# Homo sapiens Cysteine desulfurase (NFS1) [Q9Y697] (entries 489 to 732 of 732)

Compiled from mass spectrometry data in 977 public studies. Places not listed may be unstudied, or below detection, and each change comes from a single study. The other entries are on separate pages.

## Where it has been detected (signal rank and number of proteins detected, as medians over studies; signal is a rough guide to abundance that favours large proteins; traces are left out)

colon goblet cells: no. 3200 of 6800 (1 study)
induced regulatory T cells: no. 2300 of 3500 (1 study)
BT-549 cells: no. 3300 of 7000 (3 studies, 2100 to 4300)
peripheral blood mononuclear cells: no. 3000 of 6100 (4 studies, 1400 to 4300)
Caki-2 cells: no. 2200 of 3300 (1 study)
trophectoderm-like cells: no. 3600 of 8600 (1 study)
luminal progenitor cells: no. 3000 of 5800 (1 study)
MM.1S cells: no. 3000 of 5900 (7 studies, 2100 to 3300)
SKM-1 cells: no. 3000 of 6000 (1 study)
neural stem cells: no. 3600 of 8400 (2 studies, 3400 to 3800)
T cells: no. 2600 of 4400 (5 studies, 1900 to 3100)
endothelial colony forming cells: no. 3600 of 8300 (1 study)
A1847 cells: no. 2600 of 4400 (1 study)
RPE1 cells: no. 2800 of 5100 (2 studies, 2500 to 3200)
head and neck squamous cell carcinoma tumor: no. 3800 of 9200 (1 study)
iPSC-derived endothelial cells: no. 3300 of 6700 (1 study)
medulloblastoma: no. 3500 of 7700 (2 studies, 3200 to 3900)
dentate gyrus: no. 2800 of 4900 (1 study)
pancreas: no. 3200 of 6200 (3 studies, 3100 to 3400)
Huh7 xenograft tumor (Homo sapiens with Mus musculus): no. 2700 of 4400 (1 study)
liver sinusoidal endothelial cells: no. 3400 of 6800 (1 study)
bone marrow stromal stem cells: no. 2500 of 3700 (1 study)
OCI-Ly1 cells: no. 3600 of 7900 (1 study)
endothelial cells: no. 2700 of 4300 (1 study)
U937 cells: no. 3200 of 6100 (4 studies, 2800 to 4000)
HPNE cells: no. 2900 of 4900 (1 study)
SH-SY5Y cells: no. 3600 of 7500 (11 studies, middle half 3100 to 4100)
pelvis: no. 3000 of 5400 (1 study)
SK-OV-3 cells: no. 2900 of 4900 (2 studies, 2400 to 3400)
nasal mucosa: no. 2600 of 4000 (1 study)
iPSC-derived neurons: no. 3400 of 6900 (5 studies, 2300 to 3900)
KBM-7 cells: no. 3600 of 7500 (1 study)
skull: no. 3000 of 5100 (1 study)
stem cell-derived cerebral organoids: no. 3100 of 5600 (1 study)
bronchial epithelial cells (Homo sapiens with Severe acute respiratory syndrome-related coronavirus): no. 3100 of 5400 (1 study)
lentoid bodies: no. 3900 of 8700 (1 study)
colorectal adenoma: no. 3000 of 5200 (2 studies, 2700 to 3400)
ovarian carcinoma: no. 2800 of 4400 (1 study)
IGROV1 cells: no. 3000 of 5200 (1 study)
neural progenitor cells: no. 3700 of 7500 (2 studies, 2500 to 4800)
esophagus: no. 3300 of 5900 (2 studies, 3000 to 3500)
dental pulp stem cells: no. 2800 of 4400 (1 study)
PSN1 cells: no. 4000 of 8900 (1 study)
metastatic pancreatic ductal adenocarcinoma tumor: no. 3600 of 7000 (1 study)
iPSC-derived cortical neurons: no. 3200 of 5500 (2 studies, 2400 to 4000)
articular chondrocytes: no. 3600 of 7200 (1 study)
KM12 cells: no. 3200 of 5500 (2 studies, 2500 to 3900)
low-grade serous ovarian carcinoma cell lines: no. 3200 of 5500 (1 study)
bronchial epithelial cells (Homo sapiens with Severe acute respiratory syndrome coronavirus 2): no. 3200 of 5400 (1 study)
COR-L24 cells: no. 4000 of 8500 (1 study)
RS4;11 cells: no. 3300 of 5800 (1 study)
MEG-01 cells: no. 3700 of 7300 (2 studies, 3500 to 4000)
MelJuSo cells: no. 3600 of 6700 (1 study)
intestinal epithelial cell monolayers: no. 3200 of 5500 (1 study)
A-498 cells: no. 3800 of 7400 (1 study)
SK-MEL-239 cells: no. 3000 of 4700 (1 study)
iPSC-derived neural cells: no. 4000 of 8300 (1 study)
WaGa cells (Homo sapiens with Merkel cell polyomavirus): no. 2900 of 4200 (1 study)
iPSC-derived midbrain dopaminergic neurons: no. 3700 of 6800 (2 studies, 3300 to 4000)
Ewing sarcoma xenograft tumors (Homo sapiens with Mus musculus): no. 3300 of 5600 (1 study)
skin-derived mast cells: no. 2900 of 4100 (1 study)
aortic smooth muscle cells: no. 3200 of 5300 (1 study)
THP-1 cells (Homo sapiens with Semliki Forest virus): no. 3100 of 4900 (1 study)
vertebra: no. 3400 of 5700 (1 study)
EGI-1 cells: no. 3400 of 5800 (1 study)
Panc-1 cells: no. 3700 of 6600 (5 studies, 3000 to 4200)
breast: no. 3500 of 5900 (3 studies, 1700 to 3500)
SK-N-BE(2) cells (Homo sapiens with Human alphaherpesvirus 3): no. 3400 of 5600 (1 study)
iPSC-derived neuronal cells: no. 4000 of 7600 (1 study)
HMy2.C1R cells: no. 4000 of 7700 (1 study)
NCI-H1568 cells: no. 3900 of 7200 (1 study)
CD8+ CAR-T cells: no. 3700 of 6400 (1 study)
LPS141 cells: no. 3800 of 6600 (1 study)
SK-BR-3 cells: no. 3500 of 5600 (1 study)
exocrine pancreas: no. 3600 of 5800 (2 studies, 3300 to 3900)
skin: no. 3400 of 5200 (1 study)
tonsil: no. 3400 of 5000 (1 study)
ES-2 cells: no. 3300 of 4800 (1 study)
MDA-MB-231-LM2 cells: no. 3600 of 5600 (1 study)
NIH:OVCAR-3 cells: no. 3400 of 4900 (1 study)
SW1990 cells: no. 4000 of 7000 (1 study)
AsPC-1 cells: no. 3900 of 6700 (1 study)
CaOV3 cells: no. 3400 of 5000 (1 study)
KCNR cells: no. 4500 of 8700 (1 study)
mammary xenograft tumor (Homo sapiens with Mus musculus): no. 4400 of 8100 (1 study)
MOLT-4 cells: no. 3800 of 6100 (1 study)
foreskin fibroblasts: no. 4200 of 7200 (1 study)
fibroblasts (Homo sapiens with Murine respirovirus): no. 4300 of 7300 (1 study)
HCT-15 cells: no. 3800 of 5900 (2 studies, 3300 to 4400)
U1 cells (Homo sapiens with Human immunodeficiency virus 1): no. 4100 of 6400 (1 study)
intestinal organoid monolayers (Homo sapiens with microbial community): no. 4000 of 6300 (1 study)
BJ-5ta cells: no. 4100 of 6400 (1 study)
vertebra bone marrow: no. 3800 of 5400 (1 study)
iPSC-derived midbrain progenitor cells: no. 4200 of 6700 (1 study)
MAST109 cells: no. 4800 of 8700 (1 study)
embryoid bodies: no. 4400 of 7200 (1 study)
HFFF2 cells: no. 4400 of 6700 (1 study)
SEM cells: no. 4800 of 8100 (1 study)
HFFF2 cells (Homo sapiens with Human betaherpesvirus 5): no. 4500 of 6800 (1 study)
Mast97 cells: no. 5200 of 8700 (1 study)

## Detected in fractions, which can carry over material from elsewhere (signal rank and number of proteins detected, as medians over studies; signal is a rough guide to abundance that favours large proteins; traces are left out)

K562 cells, mitochondria: no. 200 of 3100 (1 study)
HEK293 cells, nucleoplasm: no. 290 of 4000 (1 study)
SH-SY5Y cells, mitochondria: no. 290 of 3000 (1 study)
HCT116 cells, mitochondria: no. 240 of 1000 (1 study)
HEK293T cells, mitochondria: no. 420 of 2800 (1 study)
MDA-MB-231 cells, membranes: no. 540 of 4300 (1 study)
K562 cells, mitochondria soluble fraction: no. 400 of 2200 (1 study)
HEK293 cells, mitochondria: no. 520 of 3100 (6 studies, 370 to 2000)
glioblastoma cells, mitochondria-associated membranes: no. 900 of 7500 (1 study)
HAP1 cells, mitochondria: no. 550 of 2700 (1 study)
fibroblasts, mitochondria: no. 570 of 2300 (1 study)
PC-3 cells, membranes: no. 800 of 4600 (1 study)
U2OS cells, mitochondria: no. 550 of 2100 (1 study)
cerebral cortex, synaptoneurosomes: no. 960 of 5400 (1 study)
HEK293F cells, microsomes: no. 830 of 3500 (1 study)
brain, sarkosyl-insoluble fraction: no. 720 of 2500 (1 study)
U2OS cells, mitochondria-enriched membranes: no. 940 of 3900 (1 study)
angular gyrus, sarkosyl-insoluble fraction: no. 1300 of 7500 (1 study)
H1299 cells, nuclear inclusions: no. 980 of 3300 (1 study)
spinal cord, synaptoneurosomes: no. 1300 of 5500 (1 study)
engineered vascular tissue, ECM-enriched extract (guanidine): no. 1700 of 7800 (1 study)
HEK293F cells, cytoplasm: no. 1400 of 5700 (1 study)
fibroblasts, organelles: no. 1700 of 6700 (1 study)
fibroblasts, organelles (Homo sapiens with Murine respirovirus): no. 1700 of 6700 (1 study)
fibroblasts, nucleus: no. 1800 of 6600 (1 study)
metastatic melanoma tissue, extracellular vesicles: no. 1700 of 6000 (1 study)
engineered vascular tissue, soluble extract: no. 2100 of 8100 (1 study)

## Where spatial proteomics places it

mitochondrion: U2OS cells, NCI-H1975 cells, NCI-H2009 cells, Flp-In 293 cells, MRC-5 cells, fibroblasts, HFFF2 cells, HEK293 cells, THP-1 cells, iNeurons, CFBE41o- cells, A549 cells

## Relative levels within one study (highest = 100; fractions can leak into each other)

HT-29 cells 100, RKO cells 60, induced pluripotent stem cells 53
HL-60 cells 100, ML-2 cells 53, SD-1 cells 51, PLB-985 cells 49, down to RS4;11 cells 14
ALL-PO cells 100, MN-60 cells 85, CCRF-SB cells 82, COG-LL-356h cells 80, down to COG-LL-402h cells 39
KYSE-270 cells 100, TT cells 77, SU.86.86 cells 64, COR-L24 cells 25
CAL-33 cells 100, SK-N-AS cells 58, HEK293T cells 46, Jurkat cells 45
HepG2 cells 100, PLC/PRF/5 cells 100, HuH-1 cells 93, HLF cells 80, down to SNU-387 cells 32
NCI-H2030 cells 100, NCI-H1975 cells 82, A431 cells 82, SK-MEL-2 cells 66, down to MCF7 cells 28
HPAC cells 100, Panc 10.05 cells 91, PANC-1 cells 60, MIA PaCa-2 cells 51, down to SW1990 cells 34
PLC/PRF/5 cells 100, HepG2 cells 100, HuH-1 cells 93, HLF cells 80, down to SNU-387 cells 31
OVSAHO cells 100, KURAMOCHI cells 54, JHOC-5 cells 48, A2780 cells 47, down to CaOV3 cells 32
fractions of neural stem cells: cytosol 100, whole 94, nucleus 47
fractions of HEK293T cells: whole 100, SEC61b-positive ER membrane vesicles 32, microsomes 27
fractions of MDA-MB-231 cells: motile vesicles 100, blebbisomes 46, large extracellular vesicles 24, small extracellular vesicles 4

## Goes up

6 Gy irradiation (48 h) vs untreated, in PBRM1 knockout cells [human 1BR3-hTERT immortalized fibroblasts]: 1.4-fold (n=2)
cortical organoids (BrainPhys medium) vs undifferentiated iPSCs [10-week cortical organoids differentiated from human induced pluripotent stem cells vs human induced pluripotent stem cells (UCLiOO017-A-1 line)]: 2.3-fold (n=3)
conversion into adipocyte-like cells vs non-converted fibroblasts [normal human dermal fibroblasts cultured in vitro]: 6.3-fold (n=6)
120 days of differentiation vs undifferentiated stem cells [human neocortex-derived neuroepithelial stem cell cultures]: 1.9-fold (n=2)
rosiglitazone vs solvent control [adipocytes differentiated in culture from stromal vascular fraction cells of human subcutaneous adipose tissue]: 2.4-fold (n=7)
doxycycline-induced EWSR1-FLI1 knockdown vs untreated [human EW-1 Ewing sarcoma cells with doxycycline-inducible EWSR1-FLI1 shRNA]: 1.5-fold (n=3)
CSC-enriched spheroids in serum-free 3D culture vs adherent parental cells in serum-containing medium [human HCT116 colorectal cancer cells]: 1.8-fold (n=3)
chronic heat stress 39 °C for 4 days vs 37 °C, wild type [human HEK293T cells]: 1.6-fold (n=3)
AIFM1 knockout vs wild type [AIFM1 complex size-exclusion fractions (100-200 kDa) of lysates from human HEK293T cells]: quantified only in AIFM1 KO (n=4)
venetoclax-azacitidine resistant subline vs parental [human HL-60 acute myeloid leukemia cells]: 1.8-fold (n=4)
PSTK knockout vs wild type [human HT-1080 cells]: 1.6-fold (n=5)
Inflachromene (5 days) vs untreated [proliferative early-passage human IMR90 lung fibroblasts]: 1.8-fold (n=3)
ATG12 knockout vs wild type [day-12 induced neurons derived from human H9 embryonic stem cells]: 1.4-fold (n=3)
day 11 of differentiation vs day 0 iPSCs [human Ff-I01 iPSCs differentiated into hepatocyte-like cells in 2D culture]: 1.5-fold (n=3)
day 13 of differentiation vs day 0 iPSCs [human Ff-I01 iPSCs differentiated into hepatocyte-like cells in 2D culture]: 2.2-fold (n=3)
day 17 of differentiation vs day 0 iPSCs [human Ff-I01 iPSCs differentiated into hepatocyte-like cells in 2D culture]: 3.1-fold (n=2)
day 21 of differentiation vs day 0 iPSCs [human Ff-I01 iPSCs differentiated into hepatocyte-like cells in 2D culture]: 2-fold (n=3)
imatinib-resistant ImR vs parental K562, both drug-free [human K562 chronic myeloid leukemia cells and their imatinib-resistant derivative ImR]: 1.3-fold (n=4)
differentiation day 4 (96 h) vs proliferating myoblasts (day -1) [immortalized human KM155C25 skeletal muscle satellite cells]: 1.4-fold (n=3)
MALAT1 knockdown vs negative control [human LM3 hepatocellular carcinoma cells]: 2-fold (n=3)
co-culture with neural progenitor cells vs spheroids alone [human MCF-7 breast cancer cells FACS-sorted from 3D spheroids]: 1.4-fold (n=4)
palbociclib (7 days) vs DMSO, in serum-containing medium [human MDA-MB-231 breast cancer cells]: 1.5-fold (n=2)
palbociclib (7 days) vs DMSO, serum-free medium for the last 24 h [human MDA-MB-231 breast cancer cells]: 1.6-fold (n=3)
doxycycline-induced EWSR1-FLI1 knockdown vs untreated [human MHH-ES-1 Ewing sarcoma cells with doxycycline-inducible EWSR1-FLI1 shRNA]: 1.8-fold (n=3)
E14 (1 µM, 18 h) vs DMSO [human MM.1S multiple myeloma cells]: 1.7-fold (n=4)
ALKAL2 with lorlatinib vs ALKAL2 alone, 24 h [human NB1 neuroblastoma cells]: 1.4-fold (n=2)
RMC-7977 (168 h) vs DMSO [human PANC-1 pancreatic cancer cells]: 2.1-fold (n=3)
day 59 duct-like organoids vs day 13 pancreatic progenitors [pancreatic cells differentiated in vitro from human embryonic stem cell line HUES8]: 1.4-fold (n=3)
500 nM brequinar (7 days) vs DMSO [human PaTu-8902 pancreatic cancer cells]: 1.3-fold (n=3)
ZNF217 knockout vs wild type [human RC-K8 lymphoma cell clones]: 1.4-fold (n=4)
doxycycline-induced EWSR1-FLI1 knockdown vs untreated [human RD-ES Ewing sarcoma cells with doxycycline-inducible EWSR1-FLI1 shRNA]: 1.7-fold (n=3)
day 18 vs day 0 of neuronal induction, 2D culture [human ReNcell neural stem cells differentiated into neurons]: 1.3-fold (n=2)
retinoic acid in 10% FBS for 6 days vs undifferentiated [human SH-SY5Y neuroblastoma cells]: 1.7-fold (n=3)
differentiation for 10 days vs undifferentiated, wild type [human SH-SY5Y neuroblastoma cells]: 1.7-fold (n=3)
PMA-differentiated M0 macrophages vs undifferentiated THP-1 monocytes [PMA-differentiated human THP-1 macrophages vs human THP-1 cells]: 1.9-fold (n=3)
TBXT-inhibiting DARPin D4 vs control DARPin E3_5, both with non-targeting sgRNA [human UM-Chor1 chordoma cells expressing Cas9]: 2.1-fold (n=3)
TBXT-inhibiting DARPin D4 vs control DARPin E3_5, both with IGFBP3 knockout [human UM-Chor1 chordoma cells expressing Cas9]: 1.6-fold (n=3)

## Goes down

RTCB knockout vs non-targeting control, both pre-treated with interferon alpha [human A549 lung adenocarcinoma cells pre-treated with interferon alpha]: 1.8-fold (n=4)
TGS1 knockdown vs control shRNA [human acute myeloid leukaemia cells]: 1.5-fold (n=3)
c9+FTLD-TDP vs healthy control [brain tissue from human donors]: 1.7-fold (n=10)
prototypic OROV BeAn infection vs mock [brain organoids derived from human induced pluripotent stem cells]: 1.9-fold (n=3)
RS-35d (20 µM, 24 h) vs DMSO vehicle [human BxPC-3 pancreatic ductal adenocarcinoma cells]: 2.3-fold (n=3)
hESC-macrophage engraftment vs no macrophages, day 3 [engineered cardiac microtissues from human embryonic stem cell-derived cardiomyocytes and fibroblasts]: 1.7-fold (n=7)
hESC-macrophage engraftment vs no macrophages, day 14 [engineered cardiac microtissues from human embryonic stem cell-derived cardiomyocytes and fibroblasts]: 1.7-fold (n=9)
development group (neonates and infants) vs children and adults [brain microvessels isolated from post-mortem human cortex]: 2.4-fold (n=10)
day 70 vs day 0 of differentiation [human cerebral organoids derived from stem cells]: 1.4-fold (n=4)
cerebral amyloid angiopathy vs non-demented controls (Braak 0-3) [frontal cortex tissue homogenates from human donors]: 1.6-fold (n=5)
COX6B1 knockout vs wild type [human HEK293 cells]: 2.2-fold (n=3)
ATP5F1B knockout vs wild type [human HEK293 cells]: 1.8-fold (n=3)
SDHA knockout vs control [human HEK293 cells]: 1.5-fold (n=3)
HNF4A DNA-binding domain deletion vs wild type, at day 16 [immature hepatocytes (day 16 of differentiation) derived from human embryonic stem cells]: 2.1-fold (n=4)
elesclomol with CuCl2 vs vehicle (DMSO) [human HT-1080 fibrosarcoma cells]: 1.3-fold (n=3)
day 7 vs day 0 of differentiation [human imBMEP-A immortalized bone marrow erythroid progenitor cells]: 2.2-fold (n=8)
day 6 vs day 0 of neuronal differentiation [H9 human embryonic stem cells differentiating into induced neurons by NGN2 induction]: 1.3-fold (n=2)
day 8 vs day 0 of neuronal differentiation [H9 human embryonic stem cells differentiating into induced neurons by NGN2 induction]: 1.6-fold (n=2)
day 10 vs day 0 of neuronal differentiation [H9 human embryonic stem cells differentiating into induced neurons by NGN2 induction]: 1.5-fold (n=2)
day 12 vs day 0 of neuronal differentiation [H9 human embryonic stem cells differentiating into induced neurons by NGN2 induction]: 1.6-fold (n=2)
iPSC 201B7 vs parental dermal fibroblasts [human induced pluripotent stem cells 201B7 vs human dermal fibroblasts HDF1388 in culture]: 1.8-fold (n=3)
IFNγ plus LPS (48 h) vs untreated [macrophages differentiated from human induced pluripotent stem cells]: 1.5-fold (n=3)
day 4 of differentiation vs day 0 iPSCs [human Ff-I01 iPSCs differentiated into hepatocyte-like cells in 2D culture]: 1.8-fold (n=2)
chronic BRAF-inhibitor resistant vs parental, both DMSO-treated [human K029A melanoma cells]: 1.5-fold (n=3)
long-term estrogen-deprived (LTED) vs parental, both serum-starved and unstimulated [human MCF7 breast cancer cells]: 1.8-fold (n=3)
long-term estrogen-deprived (LTED) cells in their own estrogen-free medium vs parental cells in normal medium [human MCF7 breast cancer cells]: 1.8-fold (n=3)
long-term estrogen deprivation vs parental regular medium [human MCF7 breast cancer cells]: 1.8-fold (n=3)
TR-57 (150 nM, 48 h) vs DMSO vehicle [human MDA-MB-231 triple-negative breast cancer cells]: 2.3-fold (n=11)
CPYPP (10 µM, 24 h) vs untreated [human MDA-MB-435 cells]: 1.8-fold (n=2)
STAU1 knockdown vs control [human RD embryonal rhabdomyosarcoma cells]: 1.8-fold (n=3)
Sertoli cell only syndrome vs obstructive azoospermia with normal spermatogenesis [formalin-fixed paraffin-embedded testis biopsies from men with azoospermia]: 2.9-fold (n=9)

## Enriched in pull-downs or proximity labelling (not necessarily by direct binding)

GST-Spike tail (1237-1273) pull-down vs GST alone [glutathione-Sepharose pull-downs from human 293T cell lysate]: 8-fold (n=3)
TCL1A antibody pull-down vs IgG isotype control [immunoprecipitates from human chronic lymphocytic leukemia cells vs immunoprecipitates from human B-cell lysates]: quantified only in CLL TCL1A IP (n=3)
IQGAP3 promoter region 1 DNA pull-down vs control pull-down [biotinylated DNA pull-downs from nuclear extracts of human glioblastoma stem cells]: 9.1-fold (n=2)
IQGAP3 promoter region 2 DNA pull-down vs control pull-down [biotinylated DNA pull-downs from nuclear extracts of human glioblastoma stem cells]: 7.6-fold (n=2)
PARP10 pull-down vs control pull-down [His-PARP10 pull-downs from human HCT116 cell lysate]: 3-fold (n=4)
FLAG-PYROXD1 pull-down vs parental control, without NADP+ [anti-FLAG immunoprecipitates from human HEK293 cells expressing FLAG-PYROXD1 vs anti-FLAG immunoprecipitates from human HEK293 cells (parental)]: quantified only in PYROXD1 no NADP+ (n=3)
FLAG-PYROXD1 pull-down vs parental control, with NADP+ [anti-FLAG immunoprecipitates from human HEK293 cells expressing FLAG-PYROXD1 vs anti-FLAG immunoprecipitates from human HEK293 cells (parental)]: quantified only in PYROXD1 NADP+ (n=3)
MTS-APEX2 labelling pull-down vs negative control [streptavidin pull-downs of biotin-labelled proteins from human HEK293 cells expressing mitochondrial matrix-targeted APEX2]: quantified only in MTS-APEX2 (n=3)
anti-SSBP1 antibody vs control IgG [antibody-guided proximity-labeling pull-downs from human HEK293T cells]: 8.2-fold (n=3)
NDUFAB1-FLAG pull-down vs wild-type control pull-down [anti-FLAG pull-downs from human HEK293T cells]: 140-fold (n=3)
FLAG-GABARAPL1 pull-down vs control [anti-FLAG pull-downs from human HEK293T cells]: quantified only in GABARAPL1 WT (n=2)
HA-NS1 (F103/M106, G184) pull-down vs untransfected control [anti-HA pull-downs from human HEK293T cells]: quantified only in NS1 FM/G (n=4)
EV RNA-tagged pull-down vs control, 1 h co-incubation [RNA-binding protein pull-downs from human Jurkat T cells co-incubated with EVs from RBE cells]: 4.1-fold (n=3)
EV RNA-tagged pull-down vs control, 3 h co-incubation [RNA-binding protein pull-downs from human Jurkat T cells co-incubated with EVs from RBE cells]: 7.7-fold (n=3)
EV RNA-tagged pull-down vs control, 5 h co-incubation [RNA-binding protein pull-downs from human Jurkat T cells co-incubated with EVs from RBE cells]: 11-fold (n=3)
anti-ER pull-down vs rabbit IgG, both Nutlin-treated [RIME pull-downs from human MCF7 cells]: 2.4-fold (n=4)

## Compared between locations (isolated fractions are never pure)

density fraction 7 (mitochondria-enriched EVs) vs fraction 4 (endo-lysosomal-enriched EVs) [extracellular vesicles isolated by density gradient from postmortem brain tissue of individuals with Alzheimer's disease]: 4.2-fold higher (n=8)
density fraction 8 vs fraction 1 [extracellular vesicles isolated by density gradient from postmortem brain tissue of individuals with Alzheimer's disease]: 6.1-fold higher (n=5)
membrane/organelle fraction vs cytosol, resting cells [Homo sapiens CD4+ T cells]: 3.4-fold higher (n=3)
nuclear vs cytoplasmic fraction, mock-infected [Homo sapiens foreskin fibroblasts]: 1.5-fold lower (n=3)
nuclear fraction vs cytoplasmic fraction [Homo sapiens HEK293F cells]: 7.1-fold lower (n=4)
microsomes vs cell lysate [human HEK293T cells expressing cleavable epitope-tagged SEC61b]: 3.6-fold lower (n=3)
HepG2 cells vs PH5CH hepatocytes [Homo sapiens]: 1.9-fold higher (n=3)
HLE cells vs PH5CH hepatocytes [Homo sapiens]: 1.5-fold higher (n=3)
HT-29 cells vs iPSCs [Homo sapiens]: 1.9-fold higher (n=3)
KURAMOCHI vs OVSAHO cells [Homo sapiens]: 1.9-fold lower (n=6)
CD44-negative GLAST-negative oligodendrocyte-like cells vs CD44-positive GLAST-positive astrocyte-like cells [sorted cells of the IDH1-mutant astrocytoma-derived line LGG275 after growth factor withdrawal]: 1.6-fold lower (n=3)
liver sinusoidal endothelial cells vs hepatocytes [Homo sapiens]: 4.4-fold lower (n=3)
MoVes vs small EVs [extracellular vesicles from human MDA-MB-231 breast cancer cells]: 25-fold higher (n=3)
nucleus vs whole cell input [human neural stem cells]: 1.9-fold lower (n=4)
nucleus vs cytosol [human neural stem cells]: 2-fold lower (n=4)
type II vs type I fibers, before training [Homo sapiens skeletal muscle]: 1.7-fold higher (n=12)
type II vs type I fibers, before training [Homo sapiens skeletal muscle]: 2-fold higher (n=12)
white matter vs cortex in control brain [laser-microdissected formalin-fixed post-mortem human brain tissue]: 2.5-fold lower (n=3)

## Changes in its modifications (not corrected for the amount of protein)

K453 acetylation (Q9Y697): KANSL2 knockout vs wild type [human JJN3 multiple myeloma cells]: 2.1-fold lower (n=4)